# LTXXQ domain protein (PA3205), Pseudomonas aeruginosa [Q9HZ35]

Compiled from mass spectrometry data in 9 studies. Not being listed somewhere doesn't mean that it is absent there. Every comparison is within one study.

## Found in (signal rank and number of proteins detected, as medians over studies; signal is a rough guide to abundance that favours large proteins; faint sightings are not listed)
* cultured cells (Pseudomonas aeruginosa with Pseudomonas phage WCHPA-P1)  no. 470 of 3400 (1 study)
* cultured cells (Pseudomonas aeruginosa with Pseudomonas phage phiKZ)  no. 1400 of 3300 (1 study)
* cultured cells  no. 1600 of 3500 (6 studies, 360 to 2200)

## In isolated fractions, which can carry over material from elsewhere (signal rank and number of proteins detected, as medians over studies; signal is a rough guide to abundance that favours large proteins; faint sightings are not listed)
* cultured cells, soluble fraction  no. 560 of 2200 (1 study)

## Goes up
* Pseudomonas aeruginosa cultured in LB medium to early stationary phase; oxaborole-resistant mutant 7 vs wild type: 1.5× (n=4)
* Pseudomonas aeruginosa cultured in LB medium to early stationary phase; oxaborole-resistant mutant 11 vs wild type: 1.9× (n=4)
* Pseudomonas aeruginosa PAO1 cells; 10 µM D3 vs DMSO: 1.6× (n=4)

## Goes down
* Pseudomonas aeruginosa clinical isolate LESB58 grown in cation-adjusted Mueller-Hinton broth; carbenicillin (4 h) vs untreated 4 h control: 3.1× (n=4)